## Ribosomal_L28e domain-containing protein (Rpl28) in Cavia porcellus [H0VMC4]

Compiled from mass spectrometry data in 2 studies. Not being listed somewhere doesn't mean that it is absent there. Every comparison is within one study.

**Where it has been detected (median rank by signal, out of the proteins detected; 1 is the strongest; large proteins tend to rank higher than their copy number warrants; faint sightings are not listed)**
- retina  #1300 of 6600 (1 study)
- sclera  #1500 of 6100 (1 study)
- choroid  #1700 of 6700 (1 study)

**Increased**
- aortic constriction plus isoproterenol heart failure vs sham control [left ventricle free wall of guinea pig hearts]: 1.4-fold (n=4)